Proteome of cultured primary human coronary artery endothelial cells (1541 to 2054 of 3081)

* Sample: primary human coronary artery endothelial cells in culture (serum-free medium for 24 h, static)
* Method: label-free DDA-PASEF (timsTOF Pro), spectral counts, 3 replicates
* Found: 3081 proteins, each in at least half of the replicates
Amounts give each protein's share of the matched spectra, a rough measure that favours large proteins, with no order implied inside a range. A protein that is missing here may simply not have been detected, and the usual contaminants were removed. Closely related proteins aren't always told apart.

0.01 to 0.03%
symbol	accession	name
AAK1	Q2M2I8	AP2-associated protein kinase 1
ABI1	Q8IZP0	Abl interactor 1
ABLIM1	O14639	Actin-binding LIM protein 1
ACSL1	P33121	Long-chain-fatty-acid--CoA ligase 1
ACSL4	O60488	Long-chain-fatty-acid--CoA ligase 4
ACTL6A	O96019	Actin-like protein 6A
ACTR10	Q9NZ32	Actin-related protein 10
ACYP1	P07311	Acylphosphatase-1
ADAM15	Q13444	Disintegrin and metalloproteinase domain-containing protein 15
ADAMTS4	O75173	A disintegrin and metalloproteinase with thrombospondin motifs 4
ADI1	Q9BV57	Acireductone dioxygenase
ADSL	P30566	Adenylosuccinate lyase
AFG3L2	Q9Y4W6	Mitochondrial inner membrane m-AAA protease component AFG3L2
AIMP2	Q13155	Aminoacyl tRNA synthase complex-interacting multifunctional protein 2
AIP	O00170	AH receptor-interacting protein
AKT1S1	Q96B36	Proline-rich AKT1 substrate 1
ALDH6A1	Q02252	Methylmalonate-semialdehyde/malonate-semialdehyde dehydrogenase [acylating], mitochondrial
ANO6	Q4KMQ2	Anoctamin-6
ANP32E	Q9BTT0	Acidic leucine-rich nuclear phosphoprotein 32 family member E
APOL2	Q9BQE5	Apolipoprotein L2
APPL1	Q9UKG1	DCC-interacting protein 13-alpha
ARFIP1	P53367	Arfaptin-1
ARL2	P36404	ADP-ribosylation factor-like protein 2
ARL6IP1	Q15041	ADP-ribosylation factor-like protein 6-interacting protein 1
ARL6IP5	O75915	PRA1 family protein 3
ARL8B	Q9NVJ2	ADP-ribosylation factor-like protein 8B
ARMT1	Q9H993	Damage-control phosphatase ARMT1
ARPP19	P56211	cAMP-regulated phosphoprotein 19
ARSA	P15289	Arylsulfatase A
ATP1B1	P05026	Sodium/potassium-transporting ATPase subunit beta-1
ATP5F1D	P30049	ATP synthase F(1) complex subunit delta, mitochondrial
ATP5MF	P56134	ATP synthase F(0) complex subunit f, mitochondrial
ATP6V1H	Q9UI12	V-type proton ATPase subunit H
B2M	P61769	Beta-2-microglobulin
BACC1	Q8IXM2	BPTF-associated chromatin complex component 1
BAG6	P46379	Large proline-rich protein BAG6
BCAR1	P56945	Breast cancer anti-estrogen resistance protein 1
BCAS2	O75934	Pre-mRNA-splicing factor SPF27
BCCIP	Q9P287	BRCA2 and CDKN1A-interacting protein
BDH2	Q9BUT1	Dehydrogenase/reductase SDR family member 6
BIN1	O00499	Myc box-dependent-interacting protein 1
BRK1	Q8WUW1	Protein BRICK1
BROX	Q5VW32	BRO1 domain-containing protein BROX
BUD31	P41223	Protein BUD31 homolog
CACNA2D1	P54289	Voltage-dependent calcium channel subunit alpha-2/delta-1
CASP7	P55210	Caspase-7
CBX1	P83916	Chromobox protein homolog 1
CD55	P08174	Complement decay-accelerating factor
CD63	P08962	CD63 antigen
CD81	P60033	CD81 antigen
CD99	P14209	CD99 antigen
CDC42BPB	Q9Y5S2	Serine/threonine-protein kinase MRCK beta
CDK11B	P21127	Cyclin-dependent kinase 11B
CDK17	Q00537	Cyclin-dependent kinase 17
CHD4	Q14839	Chromodomain-helicase-DNA-binding protein 4
CHMP1A	Q9HD42	Charged multivesicular body protein 1a
CHMP5	Q9NZZ3	Charged multivesicular body protein 5
CHMP6	Q96FZ7	Charged multivesicular body protein 6
CIAO1	O76071	Probable cytosolic iron-sulfur protein assembly protein CIAO1
CIAPIN1	Q6FI81	Anamorsin
CKAP5	Q14008	Cytoskeleton-associated protein 5
CLTA	P09496	Clathrin light chain A
CLTB	P09497	Clathrin light chain B
CLU	P10909	Clusterin
CMAS	Q8NFW8	N-acylneuraminate cytidylyltransferase
CNTNAP1	P78357	Contactin-associated protein 1
COL5A1	P20908	Collagen alpha-1(V) chain
COL8A1	P27658	Collagen alpha-1(VIII) chain
COMMD3	Q9UBI1	COMM domain-containing protein 3
CPNE1	Q99829	Copine-1
CRELD2	Q6UXH1	Protein disulfide isomerase CRELD2
CRIM1	Q9NZV1	Cysteine-rich motor neuron 1 protein
CRLF3	Q8IUI8	Cytokine receptor-like factor 3
CRTAP	O75718	Cartilage-associated protein
CSNK2A2	P19784	Casein kinase II subunit alpha'
CST3	P01034	Cystatin-C
CSTF1	Q05048	Cleavage stimulation factor subunit 1
CSTF3	Q12996	Cleavage stimulation factor subunit 3
CTBP1	Q13363	C-terminal-binding protein 1
CTSA	P10619	Lysosomal protective protein
CTSL	P07711	Procathepsin L
CUL1	Q13616	Cullin-1
CUL4A	Q13619	Cullin-4A
CUTA	O60888	Protein CutA
CYB5B	O43169	Cytochrome b5 type B
CYC1	P08574	Cytochrome c1, heme protein, mitochondrial
CYRIA	Q9H0Q0	CYFIP-related Rac1 interactor A
CZIB	Q9NWV4	CXXC motif containing zinc binding protein
DAP3	P51398	Small ribosomal subunit protein mS29
DARS2	Q6PI48	Aspartate--tRNA ligase, mitochondrial
DCPS	Q96C86	m7GpppX diphosphatase
DCTD	P32321	Deoxycytidylate deaminase
DCTPP1	Q9H773	dCTP pyrophosphatase 1
DDRGK1	Q96HY6	DDRGK domain-containing protein 1
DENR	O43583	Density-regulated protein
DERA	Q9Y315	Deoxyribose-phosphate aldolase
DHRS4	Q9BTZ2	Dehydrogenase/reductase SDR family member 4
DIABLO	Q9NR28	Diablo IAP-binding mitochondrial protein
DLAT	P10515	Dihydrolipoyllysine-residue acetyltransferase component of pyruvate dehydrogenase complex, mitochondrial
DNAJC10	Q8IXB1	DnaJ homolog subfamily C member 10
DNAJC5	Q9H3Z4	DnaJ homolog subfamily C member 5
DNAJC9	Q8WXX5	DnaJ homolog subfamily C member 9
DNASE2	O00115	Deoxyribonuclease-2-alpha
DNPEP	Q9ULA0	Aspartyl aminopeptidase
DNPH1	O43598	5-hydroxymethyl-dUMP N-hydrolase
DOCK6	Q96HP0	Dedicator of cytokinesis protein 6
DPM1	O60762	Dolichol-phosphate mannosyltransferase subunit 1
DPP7	Q9UHL4	Dipeptidyl peptidase 2
DRG1	Q9Y295	Developmentally-regulated GTP-binding protein 1
DUT	P33316	Deoxyuridine 5'-triphosphate nucleotidohydrolase, mitochondrial
DYNLT1	P63172	Dynein light chain Tctex-type 1
ECI1	P42126	Enoyl-CoA delta isomerase 1, mitochondrial
EDC4	Q6P2E9	Enhancer of mRNA-decapping protein 4
EDIL3	O43854	EGF-like repeat and discoidin I-like domain-containing protein 3
EIF2AK2	P19525	Interferon-induced, double-stranded RNA-activated protein kinase
EIF2B3	Q9NR50	Translation initiation factor eIF2B subunit gamma
EIF2B4	Q9UI10	Translation initiation factor eIF2B subunit delta
EIF3K	Q9UBQ5	Eukaryotic translation initiation factor 3 subunit K
EIF4A2	Q14240	Eukaryotic initiation factor 4A-II
EIF4E	P06730	Eukaryotic translation initiation factor 4E
ELAC2	Q9BQ52	Zinc phosphodiesterase ELAC protein 2
ELMO1	Q92556	Engulfment and cell motility protein 1
EMC2	Q15006	ER membrane protein complex subunit 2
ENOPH1	Q9UHY7	Enolase-phosphatase E1
ENY2	Q9NPA8	Transcription and mRNA export factor ENY2
EPB41L2	O43491	Band 4.1-like protein 2
EPHX1	P07099	Epoxide hydrolase 1
EPN1	Q9Y6I3	Epsin-1
EPS15	P42566	Epidermal growth factor receptor substrate 15
ERC1	Q8IUD2	ELKS/Rab6-interacting/CAST family member 1
ESAM	Q96AP7	Endothelial cell-selective adhesion molecule
EWSR1	Q01844	RNA-binding protein EWS
EXOC2	Q96KP1	Exocyst complex component 2
EXOG	Q9Y2C4	Nuclease EXOG, mitochondrial
EXOSC7	Q15024	Exosome complex component RRP42
FAF1	Q9UNN5	FAS-associated factor 1
FAHD2A	Q96GK7	Oxaloacetate tautomerase FAHD2A, mitochondrial
FAM114A2	Q9NRY5	Protein FAM114A2
FAM120A	Q9NZB2	Constitutive coactivator of PPAR-gamma-like protein 1
FAM162A	Q96A26	Protein FAM162A
FAM98A	Q8NCA5	Protein FAM98A
FAM98B	Q52LJ0	Protein FAM98B
FERMT3	Q86UX7	Fermitin family homolog 3
FIP1L1	Q6UN15	Pre-mRNA 3'-end-processing factor FIP1
FKBP10	Q96AY3	Peptidyl-prolyl cis-trans isomerase FKBP10
FKBP15	Q5T1M5	FK506-binding protein 15
FKBP7	Q9Y680	Peptidyl-prolyl cis-trans isomerase FKBP7
FKBP8	Q14318	Peptidyl-prolyl cis-trans isomerase FKBP8
FKBP9	O95302	Peptidyl-prolyl cis-trans isomerase FKBP9
FNTA	P49354	Protein farnesyltransferase/geranylgeranyltransferase type-1 subunit alpha
GALNS	P34059	N-acetylgalactosamine-6-sulfatase
GAR1	Q9NY12	H/ACA ribonucleoprotein complex subunit 1
GCLM	P48507	Glutamate--cysteine ligase regulatory subunit
GGCT	O75223	Gamma-glutamylcyclotransferase
GGT5	P36269	Glutathione hydrolase 5 proenzyme
GIPC1	O14908	PDZ domain-containing protein GIPC1
GLRX	P35754	Glutaredoxin-1
GLRX5	Q86SX6	Glutaredoxin-related protein 5, mitochondrial
GM2A	P17900	Ganglioside GM2 activator
GMFB	P60983	Glia maturation factor beta
GMPR	P36959	GMP reductase 1
GNAI3	P08754	Guanine nucleotide-binding protein G(i) subunit alpha-3
GNAQ	P50148	Guanine nucleotide-binding protein G(q) subunit alpha
GNG12	Q9UBI6	Guanine nucleotide-binding protein G(I)/G(S)/G(O) subunit gamma-12
GNL1	P36915	Guanine nucleotide-binding protein-like 1
GOLGA3	Q08378	Golgin subfamily A member 3
GOLIM4	O00461	Golgi integral membrane protein 4
GPKOW	Q92917	G-patch domain and KOW motifs-containing protein
GRIPAP1	Q4V328	GRIP1-associated protein 1
GRSF1	Q12849	G-rich sequence factor 1
GTF2E1	P29083	General transcription factor IIE subunit 1
GTF2F1	P35269	General transcription factor IIF subunit 1
GTF2F2	P13984	General transcription factor IIF subunit 2
H1-0	P07305	Histone H1.0
H2AZ1	P0C0S5	Histone H2A.Z
H2BC11/H2BC17	P06899	Histone H2B type 1-J
HACD3	Q9P035	Very-long-chain (3R)-3-hydroxyacyl-CoA dehydratase 3
HDDC3	Q8N4P3	Guanosine-3',5'-bis(diphosphate) 3'-pyrophosphohydrolase MESH1
HDGFL3	Q9Y3E1	Hepatoma-derived growth factor-related protein 3
HEXIM1	O94992	Protein HEXIM1
HINT2	Q9BX68	Adenosine 5'-monophosphoramidase HINT2
HLA-B	P01889	HLA class I histocompatibility antigen, B alpha chain
HLA-C	P10321	HLA class I histocompatibility antigen, C alpha chain
HM13	Q8TCT9	Signal peptide peptidase
HMGA2	P52926	High mobility group protein HMGI-C
HMGN1	P05114	Non-histone chromosomal protein HMG-14
HOOK3	Q86VS8	Protein Hook homolog 3
HRAS	P01112	GTPase HRas
HSPA12B	Q96MM6	Heat shock 70 kDa protein 12B
HSPA13	P48723	Heat shock 70 kDa protein 13
HTRA2	O43464	Serine protease HTRA2, mitochondrial
HYPK	Q9NX55	Huntingtin-interacting protein K
IAH1	Q2TAA2	Isoamyl acetate-hydrolyzing esterase 1 homolog
ICAM2	P13598	Intercellular adhesion molecule 2
IFI35	P80217	Interferon-induced 35 kDa protein
IGLL5	B9A064	Immunoglobulin lambda-like polypeptide 5
IK	Q13123	Protein Red
IMPA1	P29218	Inositol monophosphatase 1
IRGQ	Q8WZA9	Immunity-related GTPase family Q protein
ISG15	P05161	Ubiquitin-like protein ISG15
ISYNA1	Q9NPH2	Inositol-3-phosphate synthase 1
JPT2	Q9H910	Jupiter microtubule associated homolog 2
KPNA6	O60684	Importin subunit alpha-7
L3HYPDH	Q96EM0	Trans-3-hydroxy-L-proline dehydratase
LACTB2	Q53H82	Endoribonuclease LACTB2
LAMB2	P55268	Laminin subunit beta-2
LAMP2	P13473	Lysosome-associated membrane glycoprotein 2
LAMTOR1	Q6IAA8	Ragulator complex protein LAMTOR1
LIMS3	P0CW19	LIM and senescent cell antigen-like-containing domain protein 3
LMAN1	P49257	Protein ERGIC-53
LOX	P28300	Protein-lysine 6-oxidase
LPCAT1	Q8NF37	Lysophosphatidylcholine acyltransferase 1
LRPAP1	P30533	Alpha-2-macroglobulin receptor-associated protein
LRRC40	Q9H9A6	Leucine-rich repeat-containing protein 40
LRRFIP1	Q32MZ4	Leucine-rich repeat flightless-interacting protein 1
LSM3	P62310	U6 snRNA-associated Sm-like protein LSm3
LYAR	Q9NX58	Cell growth-regulating nucleolar protein
LYPLA1	O75608	Acyl-protein thioesterase 1
LZTFL1	Q9NQ48	Leucine zipper transcription factor-like protein 1
MAOA	P21397	Amine oxidase [flavin-containing] A
MAP1LC3B2	A6NCE7	Microtubule-associated protein 1 light chain 3 beta 2
MAPRE2	Q15555	Microtubule-associated protein RP/EB family member 2
MCCC2	Q9HCC0	Methylcrotonoyl-CoA carboxylase beta chain, mitochondrial
MCM5	P33992	DNA replication licensing factor MCM5
MEMO1	Q9Y316	Protein MEMO1
MGLL	Q99685	Monoglyceride lipase
MME	P08473	Neprilysin
MMGT1	Q8N4V1	ER membrane protein complex subunit 5
MOB1B	Q7L9L4	MOB kinase activator 1B
MOB4	Q9Y3A3	MOB-like protein phocein
MPHOSPH10	O00566	U3 small nucleolar ribonucleoprotein protein MPP10
MPI	P34949	Mannose-6-phosphate isomerase
MRE11	P49959	Double-strand break repair protein MRE11
MRPL1	Q9BYD6	Large ribosomal subunit protein uL1m
MRPL11	Q9Y3B7	Large ribosomal subunit protein uL11m
MRPL21	Q7Z2W9	Large ribosomal subunit protein bL21m
MRPL27	Q9P0M9	Large ribosomal subunit protein bL27m
MRPL32	Q9BYC8	Large ribosomal subunit protein bL32m
MRPL37	Q9BZE1	Large ribosomal subunit protein mL37
MRPL39	Q9NYK5	Large ribosomal subunit protein mL39
MRPL4	Q9BYD3	Large ribosomal subunit protein uL4m
MRPL46	Q9H2W6	Large ribosomal subunit protein mL46
MRPL47	Q9HD33	Large ribosomal subunit protein uL29m
MRPL53	Q96EL3	Large ribosomal subunit protein mL53
MRPL9	Q9BYD2	Large ribosomal subunit protein bL9m
MRPS26	Q9BYN8	Small ribosomal subunit protein mS26
MRPS27	Q92552	Small ribosomal subunit protein mS27
MRPS28	Q9Y2Q9	Small ribosomal subunit protein bS1m
MRPS35	P82673	Small ribosomal subunit protein mS35
MT2A	P02795	Metallothionein-2
MTX1	Q13505	Metaxin-1
MTX2	O75431	Metaxin-2
MYCT1	Q8N699	Myc target protein 1
NAA10	P41227	N-alpha-acetyltransferase 10
NAXE	Q8NCW5	NAD(P)H-hydrate epimerase
NCLN	Q969V3	BOS complex subunit NCLN
NCOA5	Q9HCD5	Nuclear receptor coactivator 5
NDRG3	Q9UGV2	Protein NDRG3
NDRG4	Q9ULP0	Protein NDRG4
NDUFA10	O95299	NADH dehydrogenase [ubiquinone] 1 alpha subcomplex subunit 10, mitochondrial
NDUFB4	O95168	NADH dehydrogenase [ubiquinone] 1 beta subcomplex subunit 4
NDUFB6	O95139	NADH dehydrogenase [ubiquinone] 1 beta subcomplex subunit 6
NDUFS6	O75380	NADH dehydrogenase [ubiquinone] iron-sulfur protein 6, mitochondrial
NDUFS7	O75251	NADH dehydrogenase [ubiquinone] iron-sulfur protein 7, mitochondrial
NDUFS8	O00217	NADH dehydrogenase [ubiquinone] iron-sulfur protein 8, mitochondrial
NEU1	Q99519	Sialidase-1
NFS1	Q9Y697	Cysteine desulfurase
NIT1	Q86X76	Deaminated glutathione amidase
NLE1	Q9NVX2	Notchless protein homolog 1
NOLC1	Q14978	Nucleolar and coiled-body phosphoprotein 1
NOP10	Q9NPE3	H/ACA ribonucleoprotein complex subunit 3
NPC1	O15118	NPC intracellular cholesterol transporter 1
NPEPL1	Q8NDH3	Probable aminopeptidase NPEPL1
NPM3	O75607	Nucleoplasmin-3
NRBP1	Q9UHY1	Nuclear receptor-binding protein
NRP2	O60462	Neuropilin-2
NTN4	Q9HB63	Netrin-4
NUCKS1	Q9H1E3	Nuclear ubiquitous casein and cyclin-dependent kinase substrate 1
NUDT2	P50583	Bis(5'-nucleosyl)-tetraphosphatase [asymmetrical]
NUDT4	Q9NZJ9	Diphosphoinositol polyphosphate phosphohydrolase 2
NUDT9	Q9BW91	ADP-ribose pyrophosphatase, mitochondrial
NUMB	P49757	Protein numb homolog
NUP35	Q8NFH5	Nucleoporin NUP35
NUP37	Q8NFH4	Nucleoporin Nup37
NUP50	Q9UKX7	Nuclear pore complex protein Nup50
NUP62	P37198	Nuclear pore glycoprotein p62
NUP85	Q9BW27	Nuclear pore complex protein Nup85
NUTF2	P61970	Nuclear transport factor 2
NXF1	Q9UBU9	Nuclear RNA export factor 1
OPA1	O60313	Dynamin-like GTPase OPA1, mitochondrial
OSBPL9	Q96SU4	Oxysterol-binding protein-related protein 9
OXA1L	Q15070	Mitochondrial inner membrane protein OXA1L
PABPN1	Q86U42	Polyadenylate-binding protein 2
PAIP1	Q9H074	Polyadenylate-binding protein-interacting protein 1
PBDC1	Q9BVG4	Protein PBDC1
PCNP	Q8WW12	PEST proteolytic signal-containing nuclear protein
PCYT1A	P49585	Choline-phosphate cytidylyltransferase A
PCYT2	Q99447	Ethanolamine-phosphate cytidylyltransferase
PEDS1	A5PLL7	Plasmanylethanolamine desaturase 1
PEX11B	O96011	Peroxisomal membrane protein 11B
PEX14	O75381	Peroxisomal membrane protein PEX14
PFDN1	O60925	Prefoldin subunit 1
PFDN6	O15212	Prefoldin subunit 6
PFN2	P35080	Profilin-2
PGM1	P36871	Phosphoglucomutase-1
PGRMC1	O00264	Membrane-associated progesterone receptor component 1
PHAX	Q9H814	Phosphorylated adapter RNA export protein
PHF5A	Q7RTV0	PHD finger-like domain-containing protein 5A
PICALM	Q13492	Phosphatidylinositol-binding clathrin assembly protein
PLAU	P00749	Urokinase-type plasminogen activator
PLD3	Q8IV08	5'-3' exonuclease PLD3
PLIN2	Q99541	Perilipin-2
PLPBP	O94903	Pyridoxal phosphate homeostasis protein
PNPLA6	Q8IY17	Patatin-like phospholipase domain-containing protein 6
PODXL	O00592	Podocalyxin
POLDIP3	Q9BY77	Polymerase delta-interacting protein 3
POLR1D	P0DPB6	DNA-directed RNA polymerases I and III subunit RPAC2
POLR2E	P19388	DNA-directed RNA polymerases I, II, and III subunit RPABC1
POR	P16435	NADPH--cytochrome P450 reductase
PPA2	Q9H2U2	Inorganic pyrophosphatase 2, mitochondrial
PPIL3	Q9H2H8	Peptidyl-prolyl cis-trans isomerase-like 3
PPM1G	O15355	Protein phosphatase 1G
PPP1R2	P41236	Protein phosphatase inhibitor 2
PPP1R9B	Q96SB3	Neurabin-2
PPP4C	P60510	Serine/threonine-protein phosphatase 4 catalytic subunit
PRMT5	O14744	Protein arginine N-methyltransferase 5
PROCR	Q9UNN8	Endothelial protein C receptor
PRP4K	Q13523	Serine/threonine-protein kinase PRP4 homolog
PRPF4	O43172	U4/U6 small nuclear ribonucleoprotein Prp4
PRPF40A	O75400	Pre-mRNA-processing factor 40 homolog A
PRPSAP2	O60256	Phosphoribosyl pyrophosphate synthase-associated protein 2
PRRC1	Q96M27	Protein PRRC1
PSAT1	Q9Y617	Phosphoserine aminotransferase
PSMG1	O95456	Proteasome assembly chaperone 1
PTGFRN	Q9P2B2	Prostaglandin F2 receptor negative regulator
PTPN23	Q9H3S7	Tyrosine-protein phosphatase non-receptor type 23
PTTG1IP	P53801	Pituitary tumor-transforming gene 1 protein-interacting protein
PURA	Q00577	Transcriptional activator protein Pur-alpha
PVR	P15151	Poliovirus receptor
PYCARD	Q9ULZ3	Apoptosis-associated speck-like protein containing a CARD
PYCR2	Q96C36	Pyrroline-5-carboxylate reductase 2
PYM1	Q9BRP8	Partner of Y14 and mago
QDPR	P09417	Dihydropteridine reductase
QSOX1	O00391	Sulfhydryl oxidase 1
RAB10	P61026	Ras-related protein Rab-10
RAB11FIP5	Q9BXF6	Rab11 family-interacting protein 5
RAB18	Q9NP72	Ras-related protein Rab-18
RAB6A	P20340	Ras-related protein Rab-6A
RAB8A	P61006	Ras-related protein Rab-8A
RABEP1	Q15276	Rab GTPase-binding effector protein 1
RAD50	Q92878	DNA repair protein RAD50
RAE1	P78406	mRNA export factor RAE1
RASA1	P20936	Ras GTPase-activating protein 1
RAVER1	Q8IY67	Ribonucleoprotein PTB-binding 1
RBM17	Q96I25	Splicing factor 45
RBM39	Q14498	RNA-binding protein 39
RBM8A	Q9Y5S9	RNA-binding protein 8A
RBX1	P62877	E3 ubiquitin-protein ligase RBX1
REEP5	Q00765	Receptor expression-enhancing protein 5
RETSAT	Q6NUM9	All-trans-retinol 13,14-reductase
RFC4	P35249	Replication factor C subunit 4
RGS10	O43665	Regulator of G-protein signaling 10
RIC8A	Q9NPQ8	Chaperone Ric-8A
RILPL1	Q5EBL4	RILP-like protein 1
RING1	Q06587	E3 ubiquitin-protein ligase RING1
RNF213	Q63HN8	E3 ubiquitin-protein ligase RNF213
RNMT	O43148	mRNA cap guanine-N(7) methyltransferase
RNPS1	Q15287	RNA-binding protein with serine-rich domain 1
RPA2	P15927	Replication protein A 32 kDa subunit
RPA3	P35244	Replication protein A 14 kDa subunit
RPIA	P49247	Ribose-5-phosphate isomerase
RPL13A	P40429	Large ribosomal subunit protein uL13
RPL24	P83731	Large ribosomal subunit protein eL24
RPL31	P62899	Large ribosomal subunit protein eL31
RPL35A	P18077	Large ribosomal subunit protein eL33
RPL36	Q9Y3U8	Large ribosomal subunit protein eL36
RPL37A	P61513	Large ribosomal subunit protein eL43
RPL38	P63173	Large ribosomal subunit protein eL38
RPP30	P78346	Ribonuclease P protein subunit p30
RPS23	P62266	Small ribosomal subunit protein uS12
RPS24	P62847	Small ribosomal subunit protein eS24
RPS26	P62854	Small ribosomal subunit protein eS26
RPS27L	Q71UM5	Ribosomal protein eS27-like
RPS28	P62857	Small ribosomal subunit protein eS28
RPS4Y1	P22090	Small ribosomal subunit protein eS4, Y isoform 1
RRAS	P10301	Ras-related protein R-Ras
RRP9	O43818	U3 small nucleolar RNA-interacting protein 2
RRS1	Q15050	Ribosome biogenesis regulatory protein homolog
RTF1	Q92541	RNA polymerase-associated protein RTF1 homolog
S100A9	P06702	Protein S100-A9
SACM1L	Q9NTJ5	Phosphatidylinositol-3-phosphatase SAC1
SAFB2	Q14151	Scaffold attachment factor B2
SAMM50	Q9Y512	Sorting and assembly machinery component 50 homolog
SAP18	O00422	Histone deacetylase complex subunit SAP18
SAP30BP	Q9UHR5	SAP30-binding protein
SCAMP3	O14828	Secretory carrier-associated membrane protein 3
SDF2L1	Q9HCN8	Stromal cell-derived factor 2-like protein 1
SDF4	Q9BRK5	45 kDa calcium-binding protein
SEC11A	P67812	Signal peptidase complex catalytic subunit SEC11A
SEC14L1	Q92503	SEC14-like protein 1
SEC23IP	Q9Y6Y8	SEC23-interacting protein
SEC62	Q99442	Translocation protein SEC62
SEPTIN8	Q92599	Septin-8
SERPINB1	P30740	Leukocyte elastase inhibitor
SF3B6	Q9Y3B4	Splicing factor 3B subunit 6
SH3GLB2	Q9NR46	Endophilin-B2
SHPK	Q9UHJ6	Sedoheptulokinase
SKP1	P63208	S-phase kinase-associated protein 1
SLC25A1	P53007	Tricarboxylate transport protein, mitochondrial
SLC25A10	Q9UBX3	Mitochondrial dicarboxylate carrier
SMARCE1	Q969G3	SWI/SNF-related matrix-associated actin-dependent regulator of chromatin subfamily E member 1
SMC3	Q9UQE7	Structural maintenance of chromosomes protein 3
SMU1	Q2TAY7	WD40 repeat-containing protein SMU1
SNAP29	O95721	Synaptosomal-associated protein 29
SNRPA	P09012	U1 small nuclear ribonucleoprotein A
SNRPB2	P08579	U2 small nuclear ribonucleoprotein B''
SNRPC	P09234	U1 small nuclear ribonucleoprotein C
SNRPE	P62304	Small nuclear ribonucleoprotein E
SNRPF	P62306	Small nuclear ribonucleoprotein F
SNRPG	P62308	Small nuclear ribonucleoprotein G
SNX12	Q9UMY4	Sorting nexin-12
SNX9	Q9Y5X1	Sorting nexin-9
SOX18	P35713	Transcription factor SOX-18
SP100	P23497	Nuclear autoantigen Sp-100
SPECC1L	Q69YQ0	Cytospin-A
SPR	P35270	Sepiapterin reductase
SPTLC1	O15269	Serine palmitoyltransferase 1
SRP9	P49458	Signal recognition particle 9 kDa protein
SRPX	P78539	Sushi repeat-containing protein SRPX
SRSF10	O75494	Serine/arginine-rich splicing factor 10
SRSF2	Q01130	Serine/arginine-rich splicing factor 2
SRSF5	Q13243	Serine/arginine-rich splicing factor 5
SSRP1	Q08945	FACT complex subunit SSRP1
STRN4	Q9NRL3	Striatin-4
STT3B	Q8TCJ2	Dolichyl-diphosphooligosaccharide--protein glycosyltransferase subunit STT3B
STUB1	Q9UNE7	E3 ubiquitin-protein ligase CHIP
STX8	Q9UNK0	Syntaxin-8
SUCLA2	Q9P2R7	Succinate--CoA ligase [ADP-forming] subunit beta, mitochondrial
SULF2	Q8IWU5	Extracellular sulfatase Sulf-2
SULT1A3	P0DMM9	Sulfotransferase 1A3
SUMO2	P61956	Small ubiquitin-related modifier 2
SURF4	O15260	Surfeit locus protein 4
SVIL	O95425	Supervillin
TACO1	Q9BSH4	Translational activator of cytochrome c oxidase 1
TAGLN	Q01995	Transgelin
TBCB	Q99426	Tubulin-folding cofactor B
TGOLN2	O43493	Trans-Golgi network integral membrane protein 2
THOC3	Q96J01	THO complex subunit 3
THUMPD1	Q9NXG2	THUMP domain-containing protein 1
THYN1	Q9P016	Thymocyte nuclear protein 1
TIMM13	Q9Y5L4	Mitochondrial import inner membrane translocase subunit Tim13
TIMM50	Q3ZCQ8	Mitochondrial import inner membrane translocase subunit TIM50
TIMM8A	O60220	Mitochondrial import inner membrane translocase subunit Tim8 A
TINAGL1	Q9GZM7	Tubulointerstitial nephritis antigen-like
TM9SF3	Q9HD45	Transmembrane 9 superfamily member 3
TMED3	Q9Y3Q3	Transmembrane emp24 domain-containing protein 3
TMED5	Q9Y3A6	Transmembrane emp24 domain-containing protein 5
TMEM33	P57088	Transmembrane protein 33
TNFAIP8L3	Q5GJ75	Tumor necrosis factor alpha-induced protein 8-like protein 3
TNFRSF10B	O14763	Tumor necrosis factor receptor superfamily member 10B
TNPO3	Q9Y5L0	Transportin-3
TOLLIP	Q9H0E2	Toll-interacting protein
TOM1L2	Q6ZVM7	TOM1-like protein 2
TOMM22	Q9NS69	Mitochondrial import receptor subunit TOM22 homolog
TOP2B	Q02880	DNA topoisomerase 2-beta
TRA2A	Q13595	Transformer-2 protein homolog alpha
TRIM22	Q8IYM9	E3 ubiquitin-protein ligase TRIM22
TRIR	Q9BQ61	Telomerase RNA component interacting RNase
TRNT1	Q96Q11	CCA tRNA nucleotidyltransferase 1, mitochondrial
TTC1	Q99614	Tetratricopeptide repeat protein 1
TUBA1C	Q9BQE3	Tubulin alpha-1C chain
TUBB2A	Q13885	Tubulin beta-2A chain
TUBG1	P23258	Tubulin gamma-1 chain
TXNDC12	O95881	Thioredoxin domain-containing protein 12
TXNDC17	Q9BRA2	Thioredoxin domain-containing protein 17
U2SURP	O15042	U2 snRNP-associated SURP motif-containing protein
UBA5	Q9GZZ9	Ubiquitin-like modifier-activating enzyme 5
UBE2M	P61081	NEDD8-conjugating enzyme Ubc12
UBE2V1	Q13404	Ubiquitin-conjugating enzyme E2 variant 1
UBFD1	O14562	Ubiquitin domain-containing protein UBFD1
UBL4A	P11441	Ubiquitin-like protein 4A
UBXN1	Q04323	UBX domain-containing protein 1
UBXN4	Q92575	UBX domain-containing protein 4
UMPS	P11172	Uridine 5'-monophosphate synthase
UQCRH	P07919	Cytochrome b-c1 complex subunit 6, mitochondrial
UQCRQ	O14949	Cytochrome b-c1 complex subunit 8
USP15	Q9Y4E8	Ubiquitin carboxyl-terminal hydrolase 15
USP39	Q53GS9	Ubiquitin carboxyl-terminal hydrolase 39
USP7	Q93009	Ubiquitin carboxyl-terminal hydrolase 7
UTP14A	Q9BVJ6	U3 small nucleolar RNA-associated protein 14 homolog A
UTP15	Q8TED0	U3 small nucleolar RNA-associated protein 15 homolog
VAMP7	P51809	Vesicle-associated membrane protein 7
VAPB	O95292	Vesicle-associated membrane protein-associated protein B/C
VPS16	Q9H269	Vacuolar protein sorting-associated protein 16 homolog
VPS25	Q9BRG1	Vacuolar protein-sorting-associated protein 25
VPS29	Q9UBQ0	Vacuolar protein sorting-associated protein 29
VPS35L	Q7Z3J2	VPS35 endosomal protein-sorting factor-like
VPS37B	Q9H9H4	Vacuolar protein sorting-associated protein 37B
WASF2	Q9Y6W5	Actin-binding protein WASF2
WBP11	Q9Y2W2	WW domain-binding protein 11
WDR12	Q9GZL7	Ribosome biogenesis protein WDR12
WDR44	Q5JSH3	WD repeat-containing protein 44
WDR82	Q6UXN9	WD repeat-containing protein 82
XPO5	Q9HAV4	Exportin-5
XRN2	Q9H0D6	5'-3' exoribonuclease 2
YLPM1	P49750	YLP motif-containing protein 1
YTHDF2	Q9Y5A9	YTH domain-containing family protein 2
YTHDF3	Q7Z739	YTH domain-containing family protein 3
ZC3HAV1	Q7Z2W4	Zinc finger CCCH-type antiviral protein 1
ZNF326	Q5BKZ1	DBIRD complex subunit ZNF326
ZNF428	Q96B54	Zinc finger protein 428
ZPR1	O75312	Zinc finger protein ZPR1
ZRANB2	O95218	Zinc finger Ran-binding domain-containing protein 2
ZW10	O43264	Centromere/kinetochore protein zw10 homolog